Title: ncbp2as2 (Si:ch211-162e15.3) in Danio rerio

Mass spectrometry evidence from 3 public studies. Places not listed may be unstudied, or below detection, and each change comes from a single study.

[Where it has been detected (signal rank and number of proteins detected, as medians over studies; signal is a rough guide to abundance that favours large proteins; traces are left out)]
• embryo: no. 3100 of 7700 (1 study)
• larval trunk: no. 2800 of 5700 (1 study)
• liver: no. 2800 of 5200 (1 study)